# TGGT1_285870 SAG-related sequence SRS20A, Toxoplasma gondii

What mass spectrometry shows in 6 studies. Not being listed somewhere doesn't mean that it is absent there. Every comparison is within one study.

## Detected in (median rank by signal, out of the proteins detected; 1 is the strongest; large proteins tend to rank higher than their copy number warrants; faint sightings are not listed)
tachyzoites  no. 350 of 4400 (3 studies, 340 to 630)
cultured cells  no. 420 of 2600 (1 study)

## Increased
Toxoplasma gondii infection vs uninfected [cultured human cells]: quantified only in infected (n=6)
iron depletion (deferoxamine) vs control [Toxoplasma gondii GT1 tachyzoites purified from infected human foreskin fibroblast cultures]: 1.9x (n=3)

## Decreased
RNA-binding-deficient TgPRO mutant vs wild-type TgPRO, both at ambient 21% oxygen [Toxoplasma gondii tachyzoites (RH dKU80 background) complemented with TgPRO, grown in human fibroblasts and isolated]: 1.5x (n=3)